L-selectin (BT_4598) in Bacteroides thetaiotaomicron

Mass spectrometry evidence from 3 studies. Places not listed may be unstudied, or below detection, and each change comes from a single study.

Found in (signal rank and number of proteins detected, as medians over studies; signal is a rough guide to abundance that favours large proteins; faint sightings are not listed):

* cultured cells (Bacteroides thetaiotaomicron with Agathobacter rectalis): #840 of 2000 (1 study)
* cultured cells: #1000 of 1900 (2 studies, 860 to 1100)

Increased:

* ppGpp0 in rokA deletion vs rokA deletion alone, in whole cells of Bacteroides thetaiotaomicron VPI-5482: 1.6× (n=5)